PDAP1 (PDGFA associated protein 1) in Macaca mulatta [F7BKG0]

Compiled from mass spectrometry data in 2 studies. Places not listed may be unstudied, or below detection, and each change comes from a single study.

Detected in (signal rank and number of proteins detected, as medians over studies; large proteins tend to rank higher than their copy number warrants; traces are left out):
adrenal gland	#990 of 7100 (1 study)
skin of back	#1000 of 5300 (1 study)
aortic arch	#1000 of 4800 (1 study)
thymus	#1300 of 6800 (1 study)
supramarginal gyrus	#1300 of 6200 (1 study)
ovary	#1100 of 4400 (1 study)
duodenum	#1400 of 5900 (1 study)
pituitary gland	#1600 of 7200 (1 study)
ileocecum	#1400 of 5300 (1 study)
cecum	#1500 of 6500 (1 study)
hypothalamus	#1500 of 6100 (1 study)
lung	#1500 of 6200 (1 study)
uterus	#1400 of 4800 (1 study)
fallopian tube	#1600 of 6400 (1 study)
spleen	#1600 of 6400 (1 study)
carotid artery	#1400 of 4500 (1 study)
stomach	#1700 of 6600 (1 study)
frontal pole	#1700 of 6000 (1 study)
femoral artery	#1300 of 3500 (1 study)
superior temporal gyrus	#1700 of 6000 (1 study)
facial skin	#1300 of 3400 (1 study)
hippocampus	#1700 of 5800 (1 study)
pancreas	#1900 of 5300 (1 study)
liver	#1800 of 4900 (1 study)
heart	#1600 of 3300 (1 study)
thyroid gland	#2000 of 5000 (1 study)
kidney	#2200 of 5900 (1 study)
femoral vein	#1800 of 3300 (1 study)

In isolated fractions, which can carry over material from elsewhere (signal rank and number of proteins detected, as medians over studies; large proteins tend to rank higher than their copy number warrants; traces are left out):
prefrontal cortex, heat-stable fraction	#150 of 1200 (1 study)